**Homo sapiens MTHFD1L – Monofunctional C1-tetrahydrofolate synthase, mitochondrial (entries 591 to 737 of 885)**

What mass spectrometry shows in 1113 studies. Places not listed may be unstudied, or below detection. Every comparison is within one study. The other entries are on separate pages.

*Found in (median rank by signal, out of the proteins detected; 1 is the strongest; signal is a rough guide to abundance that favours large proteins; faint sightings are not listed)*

  HPAF-II cells — rank 2600 of 4900 (1 study)
  lung — rank 3400 of 8800 (3 studies, 1800 to 4700)
  transplanted colon organoids — rank 2500 of 4700 (1 study)
  intestinal organoid monolayers (Homo sapiens with microbial community) — rank 3000 of 6300 (1 study)
  Merkel cell carcinoma xenograft tumor (Homo sapiens with Mus musculus) — rank 3900 of 11000 (1 study)
  germinal vesicle oocytes — rank 3000 of 6000 (1 study)
  cerebellum — rank 2300 of 3500 (2 studies, 2100 to 2500)
  temporal cortex — rank 2700 of 4800 (2 studies, 2300 to 3000)
  SK-HEP-1 cells — rank 2300 of 3600 (1 study)
  choroid plexus organoids — rank 3100 of 6300 (1 study)
  differentiated neurons — rank 2200 of 3200 (1 study)
  Caki-2 cells — rank 2200 of 3300 (1 study)
  RERF-LC-KJ cells — rank 2200 of 3300 (1 study)
  PeTa cells — rank 2400 of 3700 (1 study)
  pheochromocytoma cells — rank 2400 of 3600 (1 study)
  pancreatic tumor — rank 3600 of 8200 (2 studies, 3400 to 3800)
  colon — rank 2700 of 4400 (3 studies, 2500 to 4000)
  endometrium — rank 2500 of 4000 (1 study)
  metastatic pancreatic ductal adenocarcinoma tumor — rank 3400 of 7000 (1 study)
  hippocampus — rank 2900 of 4800 (1 study)
  NLF cells — rank 2500 of 3600 (1 study)
  MDA-MB-415 cells — rank 2700 of 4000 (1 study)
  pancreas — rank 3300 of 6200 (3 studies, 2000 to 4000)
  liver — rank 3400 of 6000 (3 studies, 3000 to 4200)
  liver spheroids — rank 3400 of 5900 (1 study)
  HCC1937 cells — rank 2800 of 4100 (1 study)
  DAOY cells — rank 3400 of 5900 (2 studies, 2400 to 4400)
  cerebral cortex — rank 3300 of 5500 (1 study)
  EBC-1 cells — rank 3900 of 7100 (1 study)
  bronchoalveolar lavage fluid — rank 3200 of 4600 (1 study)
  exocrine pancreas parenchyma — rank 3600 of 5900 (1 study)
  tonsil — rank 3300 of 5000 (1 study)
  cortical organoids — rank 3700 of 6100 (1 study)
  kidney cortex — rank 3800 of 6200 (1 study)
  vertebra bone marrow — rank 3700 of 5400 (1 study)
  monocyte-derived macrophages — rank 3900 of 5900 (3 studies, 1800 to 3900)
  kidney — rank 4000 of 6400 (1 study)
  peripheral blood mononuclear cells — rank 4000 of 6100 (2 studies, 3900 to 4000)
  white matter — rank 4300 of 6900 (1 study)
  head and neck squamous cell carcinoma tumor — rank 5100 of 9200 (1 study)
  telencephalic organoids — rank 4100 of 5900 (1 study)
  colon goblet cells — rank 4600 of 6800 (1 study)

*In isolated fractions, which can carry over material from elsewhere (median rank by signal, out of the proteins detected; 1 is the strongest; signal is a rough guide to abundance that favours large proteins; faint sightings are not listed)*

  U2OS cells, mitochondria — rank 37 of 2100 (1 study)
  SH-SY5Y cells, mitochondria — rank 84 of 3000 (1 study)
  K562 cells, mitochondria — rank 130 of 3100 (1 study)
  fibroblasts, organelles — rank 210 of 6700 (1 study)
  fibroblasts, organelles (Homo sapiens with Murine respirovirus) — rank 260 of 6700 (1 study)
  K562 cells, NP-40-soluble fraction — rank 300 of 5400 (1 study)
  HEK293 cells, mitochondria — rank 240 of 2900 (7 studies, 110 to 1100)
  HAP1 cells, mitochondria — rank 230 of 2700 (1 study)
  fibroblasts, nucleus — rank 370 of 6600 (1 study)
  fibroblasts, mitochondria — rank 230 of 2300 (1 study)
  HEK293T cells, mitochondria — rank 250 of 2800 (3 studies, 63 to 430)
  fibroblasts, nucleus (Homo sapiens with Murine respirovirus) — rank 420 of 6600 (1 study)
  K562 cells, mitochondria soluble fraction — rank 260 of 2200 (1 study)
  PC-3 cells, membranes — rank 400 of 4600 (1 study)
  HepG2 cells, mitochondria — rank 260 of 1700 (1 study)
  U2OS cells, SDS-insoluble fraction — rank 200 of 1000 (1 study)
  brain, sarkosyl-insoluble fraction — rank 340 of 2500 (1 study)
  Huh7 cells, cytoplasm — rank 540 of 5700 (1 study)
  HCT116 cells, mitochondria — rank 330 of 1900 (2 studies, 61 to 590)
  HEK293T cells, FUS droplets — rank 370 of 2400 (1 study)
  K562 cells, lysosomal insoluble fraction — rank 520 of 3600 (1 study)
  K562 cells, lysosomes — rank 560 of 3700 (1 study)
  U2OS cells, mitochondria-enriched membranes — rank 570 of 3900 (1 study)
  HCT116 cells, membranes — rank 470 of 2400 (1 study)
  HEK293F cells, microsomes — rank 580 of 3500 (1 study)
  IMR-90 cells, insoluble fraction — rank 830 of 7300 (1 study)
  HEK293 cells, nucleoplasm — rank 600 of 3700 (2 studies, 500 to 690)
  HCT116 cells, nucleus — rank 590 of 3500 (3 studies, 450 to 670)
  HEK293 cells, exported nanoparticle-condensate complexes — rank 530 of 2500 (1 study)
  HEK293 cells, soluble fraction — rank 690 of 4300 (1 study)
  T128 cells, cell surface — rank 550 of 2800 (1 study)
  ARH-77 cells, cell surface — rank 530 of 2500 (1 study)
  HEK293T cells, gel filtration complex fractions — rank 440 of 1500 (1 study)
  HEK293T cells, lysosomes — rank 590 of 2700 (1 study)
  AMO-1 cells, cell surface — rank 560 of 2400 (2 studies, 530 to 580)
  Huh7 cells, nucleus — rank 740 of 4200 (1 study)
  iPSC-derived cortical neurons, insoluble fraction — rank 650 of 3200 (1 study)
  induced pluripotent stem cells, mitochondria-enriched membranes — rank 680 of 3300 (1 study)
  MCF-12F cells, mitochondria — rank 540 of 2100 (1 study)
  H1299 cells, nuclear inclusions — rank 700 of 3300 (1 study)
  HUVEC, extracellular matrix deposit — rank 500 of 1700 (1 study)
  metastatic melanoma tissue, extracellular vesicles — rank 960 of 6000 (1 study)
  umbilical vein endothelial cells, mitochondria — rank 670 of 2900 (1 study)
  adipocytes, mitochondria — rank 560 of 2000 (1 study)
  MOLM-13 cells, mitochondria — rank 580 of 2100 (1 study)
  RS4;11 cells, cell surface — rank 660 of 2600 (1 study)
  engineered vascular tissue, ECM-enriched extract (guanidine) — rank 1100 of 7800 (1 study)
  plasma cells, cell surface — rank 770 of 3500 (1 study)
  foreskin fibroblasts, cytoplasm — rank 1000 of 5900 (1 study)
  LAPC-4 cells, extracellular vesicles — rank 1000 of 5600 (1 study)
  umbilical vein endothelial cells, mitochondria (Homo sapiens with Acinetobacter baumannii) — rank 700 of 2600 (1 study)
  glioblastoma cells, mitochondria-associated membranes — rank 1200 of 7500 (1 study)
  EBV B lymphoblastoid cells, cell surface — rank 760 of 2700 (1 study)
  iPSC-derived cardiac fibroblast matrix, decellularized extracellular matrix — rank 1100 of 5700 (1 study)
  HCT116 cells, cytoplasm — rank 790 of 2700 (1 study)
  PNT2 cells, membranes — rank 850 of 3000 (1 study)
  BLaER1 cells, chromatin — rank 1100 of 4800 (1 study)
  engineered vascular tissue, soluble extract — rank 1400 of 8100 (1 study)
  brain white matter, myelin — rank 1100 of 4600 (1 study)
  angular gyrus, sarkosyl-insoluble fraction — rank 1400 of 7500 (1 study)
  HEK293T cells, microsomes — rank 1400 of 6400 (1 study)
  NCCIT cells, membranes — rank 1000 of 3400 (1 study)
  16HBE14o- cells, microvesicles — rank 1100 of 3800 (1 study)
  HEK293F cells, cytoplasm — rank 1500 of 5700 (1 study)
  fibroblasts, cytosol — rank 1800 of 6100 (1 study)

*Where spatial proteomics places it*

  mitochondrion — U2OS cells, NCI-H1975 cells, NCI-H2009 cells, MRC-5 cells, fibroblasts, HFFF2 cells, liver, HEK293 cells, THP-1 cells, iPSC-CMs, CFBE41o- cells, A549 cells

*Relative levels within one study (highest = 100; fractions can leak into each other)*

  endometrium cancer cell lines 100, soft tissue cancer cell lines 84, thyroid cancer cells 80, biliary tract cancer cell lines 77, down to prostate cancer cell lines 37
  BT-549 cells 100, HCC1954 cells 82, LCC2 cells 79, MCF7 cells 72, down to HCC1187 cells 47
  CAL-51 cells 100, HCC1143 cells 64, MCF7 cells 51, HCC38 cells 45, down to HCC1419 cells 27
  hepatic stellate cells 100, liver sinusoidal endothelial cells 54, Kupffer cells 6
  Caki-1 cells 100, ACHN cells 81, ECRF24 cells 74, Caki-2 cells 13, down to A-498 cells 9
  RS4;11 cells cell surface 100, EBV B lymphoblastoid cells cell surface 73, BEL-1 cells cell surface 51, SUP-B15 cells cell surface 48, down to KOPN-8 cells cell surface 17
  HL-60 cells 100, KG-1 cells 79, KG-1a cells 77, RS4;11 cells 71, down to MM1 cells 20
  RPMI-7951 cells 100, SK-MEL-3 cells 99, G-361 cells 68, A375 cells 67, down to SK-MEL-1 cells 32
  SU.86.86 cells 100, KYSE-270 cells 63, COR-L24 cells 23, TT cells 6
  PNT2 cells membranes 100
  Jurkat cells 100, HEK293T cells 88, CAL-33 cells 46, SK-N-AS cells 18
  HCT116 cells 100, U2OS cells 94, HEK293T cells 78, RPE1 cells 54
  SNU-182 cells 100, HepG2 cells 85, PLC/PRF/5 cells 54, HuH-6 cells 48, down to HLE cells 21
  Jurkat cells 100, LPS141 cells 77, K562 cells 76, SK-MEL-2 cells 75, down to MCF7 cells 39
  HPAC cells 100, PANC-1 cells 72, AsPC-1 cells 71, MIA PaCa-2 cells 50, down to SW1990 cells 42
  SNU-182 cells 100, HepG2 cells 86, PLC/PRF/5 cells 54, Huh-6 cells 48, down to HLE cells 21
  astrocytes membranes 100, GIN28 cells membranes 56, GIN31 cells membranes 55, GIN8 cells membranes 46
  fractions of neural stem cells: cytosol 100, whole 88, nucleus 39
  MCF10A cells 100, BT-549 cells 80, MDA-MB-231 cells 28
  fractions of HEK293T cells: whole 100, REEP5-positive ER membrane vesicles 59, microsomes 37
  fractions of HEK293T cells: whole 100, SEC61b-positive ER membrane vesicles 49, microsomes 33
  fractions of MDA-MB-231 cells: motile vesicles 100, large extracellular vesicles 77, blebbisomes 33, small extracellular vesicles 3

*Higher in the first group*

  human A375 melanoma cells | CR-1-31-B (10 nM, 36 h) vs DMSO | 2.3-fold (n=4)
  BRAF-inhibitor-resistant human A375R melanoma cells selected with PLX4032 | CR-1-31-B (10 nM, 36 h) vs DMSO | 1.6-fold (n=4)
  adrenal gland tissue from children | adrenocortical tumour vs normal adrenal tissue | 2-fold (n=32)
  primary B cells isolated from human peripheral blood and cultured | EBV infection (2 days) vs uninfected | 4-fold (n=3)
  primary B cells isolated from human peripheral blood and cultured | EBV infection (4 days) vs uninfected | 4.2-fold (n=3)
  primary B cells isolated from human peripheral blood and cultured | EBV infection (7 days) vs uninfected | 3.4-fold (n=3)
  primary B cells isolated from human peripheral blood and cultured | EBV infection (14 days) vs uninfected | 3.1-fold (n=3)
  primary B cells isolated from human peripheral blood and cultured | EBV infection (28 days) vs uninfected | 2.9-fold (n=3)
  surgically resected breast tissue from patients with triple-negative breast cancer | triple-negative breast tumor vs matched adjacent non-tumor tissue | 1.9-fold (n=9)
  human CD4+ T cells isolated from peripheral blood | anti-CD3/CD28 activation (12 h) vs unstimulated | quantified only in CD4 12 h (n=3)
  primary chronic lymphocytic leukemia B cells from peripheral blood of patients, cultured ex vivo | 48 h after BCR stimulation vs before stimulation | 12-fold (n=6)
  primary chronic lymphocytic leukemia B cells from peripheral blood of patients, cultured ex vivo | 96 h after BCR stimulation vs before stimulation | 12-fold (n=6)
  extracellular vesicles isolated from the interstitium of human colon tissue | colon tumour vs non-tumour mucosa | 2-fold (n=10)
  extracellular matrix purified from cultured human dermal fibroblasts with inducible shRNA, treated with sorbitol | doxycycline-induced anti-PRSS35 shRNA vs anti-PRSS35 shRNA without doxycycline (DMSO) | 1.9-fold (n=3)
  laser-microdissected epithelial cells from human fallopian tube lesions and high-grade serous carcinoma | invasive carcinoma vs FOXJ1-negative epithelium | 1.6-fold (n=6)
  human HEK293 wild-type cells | hypoxia (1% O2, 1 week) vs normoxia (21% O2) | 1.6-fold (n=3)
  human Hep3B hepatoma cells with endogenous PNPLA3 (HiBiT-tagged) | PNPLA3-I148M vs wild-type PNPLA3 | 1.5-fold (n=8)